LRRN3 – Leucine-rich repeat neuronal protein 3, Homo sapiens [Q9H3W5]

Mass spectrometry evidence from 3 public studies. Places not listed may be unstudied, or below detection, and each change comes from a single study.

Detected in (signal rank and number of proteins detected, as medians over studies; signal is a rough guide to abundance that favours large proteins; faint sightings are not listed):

CD4+ T cells — no. 4300 of 7700 (1 study)

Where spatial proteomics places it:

plasma membrane — iNeurons

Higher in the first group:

Sendai virus infection vs uninfected, in subcellular fractions of human fibroblast cells: 3.5-fold (n=3)
Sendai virus (4 h) vs uninfected, in human fibroblast cells: 1.5-fold (n=2)
Sendai virus (6 h) vs uninfected, in human fibroblast cells: 2.9-fold (n=2)
Sendai virus (8 h) vs uninfected, in human fibroblast cells: 4.5-fold (n=2)